## rplU Large ribosomal subunit protein bL21 in Bacteroides thetaiotaomicron

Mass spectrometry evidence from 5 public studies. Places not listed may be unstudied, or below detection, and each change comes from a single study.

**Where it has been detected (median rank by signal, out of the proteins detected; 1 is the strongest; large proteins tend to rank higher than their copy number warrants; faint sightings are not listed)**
- cultured cells | no. 90 of 1900 (4 studies, 27 to 560)
- cultured cells (Bacteroides thetaiotaomicron with Agathobacter rectalis) | no. 93 of 2000 (1 study)

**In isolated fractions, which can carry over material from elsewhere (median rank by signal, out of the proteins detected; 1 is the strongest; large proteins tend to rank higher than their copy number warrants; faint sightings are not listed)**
- cultured cells, membranes | no. 88 of 3200 (1 study)

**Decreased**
- Bacteroides thetaiotaomicron VPI-5482 cultures in minimal medium | egg-white protein vs glucose as sole carbon source | 2.2-fold (n=3)
- Bacteroides thetaiotaomicron VPI-5482 cultures in minimal medium | mucin vs glucose as sole carbon source | 2-fold (n=3)
- Bacteroides thetaiotaomicron VPI-5482 cultures in minimal medium | soy protein vs glucose as sole carbon source | 1.9-fold (n=3)
- Bacteroides thetaiotaomicron VPI-5482 cultures in minimal medium | egg-white protein vs yeast protein as sole carbon source | 1.6-fold (n=4)